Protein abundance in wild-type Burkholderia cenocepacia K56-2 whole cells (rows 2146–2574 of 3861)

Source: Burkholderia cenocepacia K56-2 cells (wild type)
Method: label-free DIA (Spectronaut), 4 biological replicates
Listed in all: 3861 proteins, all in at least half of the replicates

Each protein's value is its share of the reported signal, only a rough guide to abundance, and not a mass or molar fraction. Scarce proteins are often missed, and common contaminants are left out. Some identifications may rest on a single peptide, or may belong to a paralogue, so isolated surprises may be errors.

Gene or accession,Name,Amount (ppm),Seen in
B4EKV4,Uncharacterized protein,27,4/4
flgH,Flagellar L-ring protein,27,4/4
B4E5A6,"preprotein translocase, SecE subunit",27,4/4
B4E9U2,MarR family protein,27,4/4
B4EAI9,Large ribosomal RNA subunit accumulation protein YceD,26,4/4
B4E948,LysR substrate binding domain protein,26,4/4
B4E9C4,precorrin-8X methylmutase,26,4/4
B4ELE2,SnoaL-like domain protein,26,4/4
B4E674,Membrane protein,26,4/4
B4E5S2,septum formation protein Maf,26,4/4
B4E6T3,ribosomal protein L11 methyltransferase-like protein,26,4/4
B4E7J6,Methyltransferase,26,4/4
rlmH,Ribosomal RNA large subunit methyltransferase H,26,4/4
B4ELN5,mercury(II) reductase,26,4/4
B4ECR8,"phospholipase, patatin family",26,4/4
B4EL70,LysR substrate binding domain protein,26,4/4
B4EEU1,class II glutamine amidotransferase domain protein,26,4/4
BCAM1464,Cytoplasmic protein,26,4/4
B4EQQ1,zeta toxin,26,4/4
443595147,"MoeA N-terminal region (domain I and II), partial",26,4/4
BCAL1352,Putative exported protein,26,4/4
B4EE28,export membrane protein SecF,26,4/4
B4E893,Hypothetical phage protein,26,4/4
B4EDL3,IrrE N-terminal-like domain-containing protein,26,4/4
B4E7E1,diamine N-acetyltransferase,26,4/4
B4ENY2,heavy metal response regulator,26,4/4
B4EIE5,"3,4-dihydroxyphenylacetate 2,3-dioxygenase",26,4/4
B4EFD3,"transcriptional regulator, TetR family",26,4/4
B4E649,putative periplasmic serine peptidase DegS,26,4/4
443598374,transcription-repair coupling factor,26,4/4
mraZ,Transcriptional regulator MraZ,26,4/4
B4EB53,Uncharacterized protein,26,4/4
mmsB,3-hydroxyisobutyrate dehydrogenase,26,4/4
B4ECV3,Uncharacterized protein,26,4/4
B4E722,fusaric acid resistance protein FusA,26,4/4
B4E7Y0,GroES-like protein,26,4/4
B4EBL8,"ABC transporter, ATP-binding protein",26,4/4
B4EE27,export membrane protein SecD,26,4/4
B4EI34,flavin reductase,25,4/4
B4EC30,Membrane protein,25,4/4
B4ECA9,LysR substrate binding domain protein,25,4/4
B4E9I3,DUF72 domain-containing protein,25,4/4
B4E6R6,type VI secretion system lysozyme-like protein,25,4/4
443604417,"GspL cytoplasmic actin-ATPase-like region protein, partial",25,4/4
BCAL3193,DUF883 domain-containing protein,25,4/4
B4EG47,Hypothetical phage protein,25,4/4
B4EDR7,"oxidoreductase, NAD-binding domain protein",25,4/4
B4EKL3,KR domain protein,25,4/4
B4E9H4,putative iron-sulfur cluster-binding protein,25,4/4
BCAM1441,Omega-amino-acid-pyruvate aminotransferase,25,4/4
B4E6G6,DNA-deoxyinosine glycosylase,25,4/4
B4E7K6,"aminotransferase, class I/II",25,4/4
B4EG79,NUDIX domain protein,25,4/4
B4EDP2,"transcriptional regulator, TetR family",25,4/4
B4ED62,"transcriptional regulatory protein, C-terminal domain protein",25,4/4
B4EE62,PF11005 family protein,25,4/4
B4EFW3,HTH-type transcriptional activator AmpR,25,4/4
B4E9C9,precorrin-4 C(11)-methyltransferase,25,4/4
B4E844,periplasmic binding protein and sugar binding domain of the LacI family protein,25,4/4
B4EPL5,PF07007 family protein,25,4/4
BCAL0148,Putative amidase,25,4/4
B4E8L0,flagellar hook protein FlgE,25,4/4
B4E7L5,efflux pump membrane protein,25,4/4
nnrD,Multifunctional fusion protein,25,4/4
B4EKE8,DSBA-like thioredoxin domain protein,25,4/4
B4EMY5,"transcriptional regulator, HxlR family",25,4/4
B4EH56,transcriptional regulator KdgR,25,4/4
B4EB87,disulfide bond formation protein DsbB,25,4/4
B4ELH6,SnoaL-like domain protein,24,4/4
BCAM1800,Uncharacterized protein,24,4/4
BCAL2818,Putative sugar kinase protein,24,4/4
B4EBI5,"glycosyltransferase, group 1 family protein",24,4/4
B4ED93,Sua5/YciO/YrdC/YwlC family protein,24,4/4
B4EIA9,"poly-beta-hydroxybutyrate polymerase PhaC, N-terminal domain protein",24,4/4
B4E5H2,AMP-binding enzyme,24,4/4
B4ECB4,flagellin N-methylase,24,4/4
B4E7M5,"POTRA domain protein, ShlB-type",24,4/4
B4E9H0,YbaK/EbsC protein,24,4/4
B4EKZ8,PF05899 family protein,24,4/4
B4E988,"taurine catabolism dioxygenase, TauD/TfdA family",24,4/4
B4EP86,carboxymuconolactone decarboxylase family protein,24,4/4
B4EF85,PF06080 family protein,24,4/4
443605663,"globin, protozoan/cyanobacterial family",24,4/4
B4E810,GMC oxidoreductase,24,4/4
B4EIQ3,polysaccharide deacetylase,24,4/4
B4EPT8,KR domain protein,24,4/4
B4EPP0,"transcriptional regulator, IclR family, C-terminal domain protein",24,4/4
443604815,sigma-54 interaction domain protein,24,4/4
B4EJS3,amidohydrolase,24,4/4
B4ELN9,PF11828 family protein,24,4/4
B4E8Q6,glyoxalase-like domain protein,24,4/4
B4EMD3,hydroxymethylglutaryl-coenzyme A reductase domain protein,24,4/4
B4EKV2,heavy metal translocating P-type ATPase,24,4/4
B4EMS6,MarR family protein,24,4/4
BCAL1167,Putative exported protein,24,4/4
paaK,Phenylacetate-coenzyme A ligase,23,4/4
B4EGI2,3-oxoadipate CoA-transferase subunit A,23,4/4
B4EC50,FCD domain protein,23,4/4
B4EJB7,LysR substrate binding domain protein,23,4/4
BCAL2970,Hypothetical phage protein,23,4/4
B4E7D3,ribonuclease P protein component,23,4/4
B4EIM4,adenosine deaminase,23,4/4
B4E8F7,"ABC transporter, ATP-binding protein",23,4/4
B4EF73,kanamycin kinase,23,4/4
BCAM1716,LacI family regulatory protein,23,4/4
B4E8Q1,Uncharacterized protein,23,4/4
B4E8Q9,endonuclease,23,4/4
rdgC,Recombination-associated protein RdgC,23,4/4
B4EHH4,membrane dipeptidase family M10,23,4/4
B4E894,Hypothetical phage protein,23,4/4
443599384,phenylalanine-4-hydroxylase,23,4/4
B4EEU8,LysR substrate binding domain protein,23,4/4
B4EM56,"transcriptional regulator, TetR family",23,4/4
dapB,4-hydroxy-tetrahydrodipicolinate reductase,23,4/4
B4E9I7,flavin reductase-like domain protein,23,4/4
B4E9R6,enoyl-CoA hydratase/isomerase family protein,23,4/4
B4EF82,"luciferase-type oxidoreductase, BA3436 family",23,4/4
B4EEJ3,"methyltransferase, UbiE/COQ5 domain protein",23,4/4
B4EC44,ureidoglycolate lyase,23,4/4
B4E9A0,siderophore biosynthesis protein domain protein,23,4/4
B4E8W5,LysR substrate binding domain protein,23,4/4
BCAL0726,Putative lipoprotein,23,4/4
B4EEM0,TonB-dependent siderophore receptor,23,4/4
B4E5L1,NADH dehydrogenase subunit L,23,4/4
BCAM2828,Putative membrane protein,23,4/4
443593621,hypothetical protein BURCENK562V_A2419,23,4/4
B4EER5,"acyl-CoA dehydrogenase, C-terminal domain protein",23,4/4
B4E950,alpha/beta hydrolase family protein,23,4/4
B4E5Q5,transposase,22,4/4
B4EMA1,endoribonuclease L-PSP,22,4/4
B4EG15,"putative TOMM system kinase/cyclase fusion protein, partial",22,4/4
B4EG38,Transcriptional regulator,22,3/4
BCAM0259,Putative repressor protein,22,4/4
B4EAD6,cephalosporin hydroxylase,22,4/4
B4EQP2,Abasic site processing protein,22,4/4
B4E9J8,xylulokinase,22,4/4
443603760,cyclic diguanylate phosphodiesterase (EAL) domain protein,22,4/4
B4EB02,"transcriptional regulator, MerR family",22,4/4
B4EC74,Glutamine cyclotransferase,22,4/4
BceJ2315_16760,UPF0178 protein BceJ2315_16760,22,4/4
B4E595,"acetyltransferase, GNAT family",22,4/4
B4EAG6,DEAD2 domain protein,22,4/4
B4E8F3,periplasmic-binding protein,22,4/4
443600763,putative lysophospholipase,22,4/4
B4EA34,FR47-like protein,22,4/4
B4ELZ1,ATP-dependent protease,22,4/4
B4EI02,DNA/RNA tunnel of bacterial DNA dependent RNA polymerase,22,4/4
B4E8U7,multidrug efflux pump AmrB,22,4/4
B4EC26,pyridoxal-phosphate dependent protein,22,4/4
BCAL2939,Putative exported monoglyceride lipase,22,4/4
BCAM2424,Methyltransferase FkbM domain-containing protein,22,4/4
B4EFR2,Hypothetical phage protein,22,4/4
B4EPQ6,FCD domain protein,22,4/4
BCAL3234,Glycosyltransferase,22,3/4
B4EBI6,RecF/RecN/SMC domain protein,22,4/4
443594665,putative potassium uptake protein,22,4/4
443597437,"excinuclease ABC, C subunit",22,4/4
B4ED48,calcineurin-like phosphoesterase family protein,22,4/4
B4EA78,PF11174 family protein,21,4/4
B4EB68,single-strand binding family protein,21,4/4
B4EL03,hopanoid-associated sugar epimerase,21,4/4
B4E843,"carbohydrate kinase, PfkB family",21,4/4
BCAM2251A,Uncharacterized protein,21,4/4
B4EAQ0,alternative sigma factor RpoH,21,4/4
B4EC45,allantoicase,21,4/4
B4E9Y4,4-phosphoerythronate dehydrogenase,21,4/4
B4ELU7,LysR substrate binding domain protein,21,4/4
B4EGR9,Uncharacterized protein,21,4/4
B4EF20,ADP-heptose--LPS heptosyltransferase,21,4/4
B4E5E9,disulfide bond corrector protein DsbC,21,4/4
B4EKW0,CoA-transferase family III protein,21,4/4
pcaB,"3-carboxy-cis,cis-muconate cycloisomerase",21,4/4
443601722,hypothetical protein BURCENK562V_1110,21,4/4
ubiD,3-octaprenyl-4-hydroxybenzoate carboxy-lyase,21,4/4
BCAL1118,Putative integrase,21,4/4
B4EMN5,OsmC-like protein,21,4/4
B4EMA2,"toxin-antitoxin system, toxin component, GNAT family",21,4/4
pntAA,NAD(P) transhydrogenase subunit alpha,21,4/4
B4EAF8,riboflavin biosynthesis protein RibD C-terminal domain protein,21,4/4
B4EJR5,"acetyltransferase, GNAT family",21,4/4
B4EB51,"site-specific recombinase, phage integrase family",21,4/4
B4ENH9,DNA-binding helix-turn-helix protein,21,4/4
B4ED17,"efflux transporter, RND family, MFP subunit",21,4/4
B4E5E8,"divalent cation tolerance protein, CutA1 family",21,4/4
B4EPC4,"YcdC family protein, C-terminal domain protein",21,4/4
B4ELS6,DNA-binding helix-turn-helix protein,21,4/4
B4EIL6,alpha/beta hydrolase family protein,21,4/4
B4EGW9,DUF1795 domain-containing protein,21,4/4
B4E6R8,"type VI secretion protein, VC_A0111 family",21,4/4
B4EDD7,putative 8-amino-7-oxononanoate synthase,21,4/4
B4E807,Uncharacterized protein,21,4/4
B4EGT2,"transcriptional regulator, IclR family, C-terminal domain protein",21,4/4
B4EQM8,PIN domain protein,20,4/4
B4EIE8,"2,4-dihydroxyhept-2-ene-1,7-dioic acid aldolase",20,4/4
B4E8Q4,Phosphatidylserine/phosphatidylglycerophosphate/ cardiolipin synthase,20,4/4
B4EEH4,LysR substrate binding domain protein,20,4/4
B4EI36,Aminomethyltransferase,20,4/4
B4EMR9,isochorismatase family protein,20,4/4
443604899,"transcriptional regulator, TetR family",20,4/4
BCAM1715,Putative D-isomer specific 2-hydroxyacid dehydrogenase,20,4/4
B4E8W4,alpha/beta hydrolase family protein,20,4/4
B4E9R8,"acyl-CoA dehydrogenase, C-terminal domain protein",20,4/4
B4ECL6,putative lipoprotein,20,4/4
B4EH92,"aminotransferase, class III",20,4/4
B4EB75,"NAD-dependent formate dehydrogenase, gamma subunit",20,4/4
B4EEG6,"PF10001 family protein, partial",20,4/4
B4ELV0,putative esterase,20,4/4
B4ELN0,Uncharacterized protein,20,4/4
BCAM0064,Uncharacterized protein,20,4/4
BCAL0292,"RNA 2',3'-cyclic phosphodiesterase",20,4/4
B4EER6,PF06676 family protein,20,4/4
B4EPK2,"peroxiredoxin, Ohr family",20,4/4
B4E8B1,NAD+ synthetase,20,4/4
B4EPP9,arginase family protein,20,4/4
B4EI14,putative fructose-bisphosphate aldolase,20,4/4
B4E951,"transcriptional regulator, AsnC family",20,4/4
B4EIV0,cupin domain protein,20,4/4
B4E7G3,alpha/beta hydrolase family protein,20,4/4
B4EGC4,enoyl-CoA hydratase/isomerase family protein,20,4/4
B4EFV2,Lyase/mutase,20,4/4
B4EBR5,PF09932 family protein,20,4/4
B4E6L9,putative methyltransferase,20,4/4
B4EGZ3,"dehydrogenase, FMN-dependent",20,4/4
B4EGH8,"ABC transporter, ATP-binding protein",20,4/4
B4EDG5,"transporter, small conductance mechanosensitive ion channel MscS family protein",20,4/4
B4EMA0,ADP-ribosylglycohydrolase,20,4/4
B4EPK0,"transcriptional regulator, TetR family",20,4/4
B4EBJ3,YceG family protein,20,4/4
B4EJZ3,TonB-dependent siderophore receptor,20,4/4
B4EHC1,Exported protein,20,4/4
B4ED09,glyoxalase-like domain protein,20,4/4
BCAL2255a,Acetyltransferase,20,4/4
B4EJM9,2Fe-2S iron-sulfur cluster-binding domain protein,20,4/4
BCAL2640,Putative exported protein,20,4/4
B4EA32,PF11903 family protein,20,4/4
B4EMW4,putative neutral zinc metallopeptidase,20,4/4
B4ECU9,YheO-like protein,20,4/4
B4E6A4,acyltransferase,20,4/4
B4EQM9,SpoVT/AbrB-like domain protein,20,4/4
hscB,Co-chaperone protein HscB homolog,20,4/4
B4EE65,flagellar biosynthetic protein FlhB,20,4/4
B4EIT8,methyltransferase domain protein,20,4/4
B4EM04,"transcriptional regulator, TetR family",19,4/4
B4EMU7,"putative phosphoglycolate phosphatase, bacterial",19,4/4
B4EB88,xanthine dehydrogenase accessory protein XdhC,19,4/4
B4E715,putative DNA helicase II,19,4/4
B4E955,HMGL-like protein,19,4/4
B4EJN9,glyoxalase-like domain protein,19,4/4
B4E8J5,TIGR00370 family protein,19,4/4
B4E7E8,Exported protein,19,4/4
BCAM0623,"Two-component regulatory system, response regulator protein",19,4/4
B4E5J6,Uncharacterized protein,19,4/4
B4EMA6,aldehyde dehydrogenase (NAD) family protein,19,3/4
443602661,virulence activator alpha C-terminal protein,19,4/4
BCAM1882,Hypothetical phage protein,19,4/4
443601871,putative ATP-dependent DNA helicase Rep,19,4/4
443591054,BNR/Asp-box repeat protein,19,4/4
B4EFQ6,death-on-curing family protein,19,4/4
B4EJG1,Metal/formaldehyde-sensitive transcriptional repressor,19,4/4
B4E6B7,Uncharacterized protein,19,4/4
BCAM1732,Putative porin,19,4/4
B4EJT8,IclR helix-turn-helix domain protein,19,4/4
BCAM1807,LysR family regulatory protein,19,4/4
B4E6U3,polyprenyl P-hydroxybenzoate and phenylacrylic acid decarboxylase,19,4/4
B4E892,Hypothetical phage protein,19,4/4
B4EP64,Uncharacterized protein,19,4/4
B4EPC3,"amidase, hydantoinase/carbamoylase family",19,4/4
B4EKJ4,chaperonin GroS,19,4/4
B4EBL3,"acetyltransferase, GNAT family",19,4/4
443594030,stearoyl-CoA 9-desaturase,19,4/4
B4EDX4,histidine utilization repressor,19,4/4
B4EJD5,"transcriptional regulator, LysR family",19,4/4
B4EP90,major royal jelly protein,19,4/4
B4EBP4,RelA/SpoT family protein,19,4/4
B4EBA4,cysteine-rich domain protein,19,4/4
B4ELZ2,DEAD/DEAH box helicase,19,4/4
B4EN14,"peroxiredoxin, Ohr family",19,4/4
B4ELV7,"Trk system potassium uptake protein TrkA, N-terminal domain protein",19,4/4
B4E8M0,putative pyrimidine permease RutG,19,4/4
B4E5Q6,Exported protein,19,4/4
B4E9J9,sugar-binding domain protein,19,4/4
B4EKT0,Exported protein,19,4/4
BCAM1081,Hypothetical phage protein,18,4/4
B4EM02,response regulator receiver domain protein,18,4/4
B4EBL5,FAD dependent oxidoreductase,18,4/4
B4EHK6,alpha/beta hydrolase family protein,18,4/4
B4E9M2,[isocitrate dehydrogenase (NADP(+))] kinase,18,4/4
rppH,RNA pyrophosphohydrolase,18,4/4
B4E685,PF11745 family protein,18,4/4
B4EGE4,2Fe-2S iron-sulfur cluster binding domain protein,18,4/4
B4ENC3,periplasmic binding protein and sugar binding domain of the LacI family protein,18,4/4
BCAM2356,DinB-like domain-containing protein,18,4/4
BCAM0726,3'-phosphate/5'-hydroxy nucleic acid ligase,18,4/4
B4EAF3,Exported protein,18,4/4
B4EMV5,"ABC transporter, solute-binding protein",18,4/4
B4EJP5,molybdopterin-binding domain of aldehyde dehydrogenase,18,4/4
443593684,class II glutamine amidotransferase domain protein,18,4/4
B4EDR3,"transcriptional regulator, TetR family",18,4/4
B4E8J1,"oligopeptide/dipeptide transporter, C-terminal domain protein",18,4/4
B4E6N6,flagellar motor switch protein FliM,18,4/4
B4E5G0,"phosphate ABC transporter, ATP-binding protein",18,4/4
B4EFV4,"acetyltransferase, GNAT family",18,4/4
B4EAE5,"ABC transporter, ATP-binding protein",18,4/4
B4EPD8,Exported protein,18,4/4
B4EFN0,selenocysteine-specific translation elongation factor,18,4/4
B4EH91,acyl-coenzyme A:6-aminopenicillanic acid acyl-transferase,18,4/4
443598591,"hypothetical protein BURCENK562V_0826, partial",18,4/4
fliI,Flagellum-specific ATP synthase FliI,18,4/4
B4EC63,NADP oxidoreductase coenzyme F420-dependent,18,4/4
B4ED35,RF-1 domain protein,18,4/4
BCAL3407,Putative aldolase,18,4/4
B4EJU8,"transcriptional regulator, TetR family",18,4/4
B4E8S8,"sulfate ABC transporter, ATP-binding protein",18,4/4
B4EH99,receptor family ligand-binding region,18,4/4
B4EB76,"NAD-dependent formate dehydrogenase, beta subunit",18,4/4
B4ELS5,HipA N-terminal domain protein,18,4/4
B4EPK8,pirin family protein,18,4/4
B4ED44,DNA-binding helix-turn-helix protein,18,4/4
glnG,Nitrogen regulation protein NR(I),18,4/4
B4ENC5,"aminotransferase, class I/II",18,4/4
B4EIX7,cyclic nucleotide-binding domain protein,18,4/4
B4EGR8,Uncharacterized protein,18,4/4
B4EI75,Membrane protein,18,4/4
B4EAR8,A/G-specific adenine glycosylase,18,4/4
mutM,Formamidopyrimidine-DNA glycosylase,17,4/4
B4E5Y4,PF05258 family protein,17,4/4
B4E6T1,late embryogenesis abundant protein,17,4/4
B4EK96,methyltransferase domain protein,17,4/4
B4EDY1,"FAD binding domain of DNA photolyase, partial",17,4/4
B4EI12,NADP oxidoreductase coenzyme F420-dependent,17,4/4
B4EJV0,LysR substrate binding domain protein,17,4/4
B4EC36,hydroxydechloroatrazine ethylaminohydrolase,17,4/4
443599893,"glycosyltransferase, group 2 family protein",17,4/4
B4E5L0,2Fe-2S iron-sulfur cluster-binding domain protein,17,4/4
B4EE82,exonuclease,17,4/4
B4E7A1,general secretion pathway protein D,17,4/4
B4EIK1,MarR family protein,17,4/4
BCAM0345,Uncharacterized protein,17,4/4
B4EIK0,"YsiA-like protein, C-terminal domain protein",17,4/4
B4EFV0,unspecific monooxygenase domain protein,17,4/4
B4EHV1,aliphatic amidase expression-regulating protein,17,4/4
B4EMP2,"oxidoreductase, zinc-binding dehydrogenase family protein",17,4/4
B4EKF4,"transcriptional regulator, ArgP family",17,4/4
B4EEW3,"transporter, MotA/TolQ/ExbB proton channel family protein",17,4/4
B4ECY1,"transcriptional regulator, IclR family, C-terminal domain protein",17,4/4
bpt,Aspartate/glutamate leucyltransferase,17,4/4
443594876,methyl-accepting chemotaxis protein signaling domain protein,17,4/4
B4E6C3,LysR substrate binding domain protein,17,4/4
B4E8H3,FlhB/HrpN/YscU/SpaS domain protein,17,4/4
fdhD,Sulfur carrier protein FdhD,17,4/4
443598789,PF06945 family protein,17,4/4
B4EKY2,Exported protein,17,4/4
BCAM1876,Hypothetical phage protein,17,4/4
B4E8J2,TraB family protein,17,4/4
B4EBH2,putative primosomal replication protein N,17,4/4
B4E731,"transcriptional regulator, TetR family",17,4/4
B4EQD7,PF11136 family protein,17,4/4
B4E963,"glutathione S-transferase, N-terminal domain protein",17,4/4
B4EA89,Exported protein,17,4/4
B4EI67,FCD domain protein,17,4/4
B4EIQ0,ATP-dependent metallopeptidase HflB,17,4/4
B4EFL2,"GDP-mannose 4,6-dehydratase",17,4/4
B4E608,TOBE domain protein,17,4/4
B4EKH0,LysR substrate binding domain protein,17,4/4
B4E6D2,heptosyltransferase domain protein,17,4/4
B4E666,TonB-dependent siderophore receptor,17,4/4
B4E9R4,gamma-glutamyltransferase,17,4/4
B4E9L1,biotin-requiring enzyme,17,4/4
B4EJ58,DNA-binding helix-turn-helix protein,17,4/4
B4EFP5,Hypothetical phage protein,17,4/4
B4EDI5,tetratricopeptide repeat protein,17,4/4
B4ELH5,LysR substrate binding domain protein,17,4/4
B4E978,fimbrial protein,17,4/4
B4E9X6,ATP-ase,17,4/4
B4E6F7,VWA domain-containing protein,17,4/4
B4EN32,"flavoprotein family protein, partial",17,4/4
B4EFH8,RmlD substrate binding domain protein,17,4/4
B4EKB8,aminoglycoside/hydroxyurea antibiotic resistance kinase,17,4/4
B4EQN7,TrfA protein,17,4/4
B4E9F7,"exodeoxyribonuclease VII, large subunit",17,4/4
B4EAD9,radical SAM domain protein,16,4/4
B4EM26,PF06674 family protein,16,4/4
B4EFQ7,Hypothetical phage protein,16,4/4
B4E8I9,"ABC transporter, permease protein",16,4/4
B4EJ66,Uncharacterized protein,16,4/4
B4EM12,Uncharacterized protein,16,4/4
BCAL0403,Putative outer membrane-bound lytic murein transglycosylase,16,4/4
B4EDH6,DUF4440 domain-containing protein,16,4/4
BCAL0295,Putative dehydrogenase/reductase,16,4/4
BCAM1724,MarR family regulatory protein,16,4/4
B4EBA3,LUD domain-containing protein,16,4/4
B4EEF3,NAD(P)-binding domain-containing protein,16,4/4
BCAS0693,Putative monooxygenase,16,4/4
B4EPS6,polyketide cyclase/dehydrase and lipid transport,16,4/4
BCAL1595,Putative DNA-binding phage protein,16,4/4
B4EEH8,malonate decarboxylase acyl carrier protein,16,4/4
BCAS0203,ABC transporter protein,16,4/4
B4EP16,LysR substrate binding domain protein,16,4/4
B4ELU2,LysR substrate binding domain protein,16,4/4
B4E8W9,copper resistance protein CopC,16,4/4
B4EGH7,LysR substrate binding domain protein,16,4/4
B4E644,Membrane protein,16,4/4
443595535,hypothetical protein BURCENK562V_P0073,16,4/4
B4EDJ2,methyladenine glycosylase,16,4/4
B4EBV7,Exported protein,16,4/4
B4EGW1,"transcriptional regulator, LysR family",16,4/4
B4ELQ1,"transcriptional regulator, TetR family",16,4/4
B4E610,OmpW family protein,16,4/4
B4E8Y0,branched-chain amino acid ABC transporter,16,4/4
B4EC15,PF07394 family protein,16,4/4
B4EBU7,Uncharacterized protein,16,4/4
B4EIN6,FAD dependent oxidoreductase,16,4/4
B4EKD6,short chain dehydrogenase,16,4/4
B4EG44,"phage-associated protein, HI1409 family",16,4/4
B4EEV1,"transcriptional regulator, TetR family",16,4/4
B4ECW4,"xanthine dehydrogenase, small subunit",16,4/4
B4EC93,"mandelate racemase/muconate lactonizing enzyme, C-terminal domain protein",16,4/4
B4EK53,YheO-like protein,16,4/4
B4EEK9,vWA found in TerF C terminus domain-containing protein,16,4/4
B4EBW7,"mandelate racemase/muconate lactonizing enzyme, N-terminal domain protein",16,4/4
B4EJ51,"2-aminoethylphosphonate ABC transporter, 2-aminoethylphosphonate binding protein",16,4/4
B4EMQ1,"sigma-70 region 2, partial",16,4/4
B4EJ87,sigma-54 interaction domain protein,16,4/4
B4E8J3,LamB/YcsF family protein,16,4/4
B4EM54,alpha/beta hydrolase family protein,16,4/4
B4EF96,"transcriptional regulator, GntR family",16,4/4
443603009,metallo-beta-lactamase domain protein,16,4/4
B4EQE7,isocitrate lyase domain protein,16,4/4
B4EDU4,aspartate racemase,16,4/4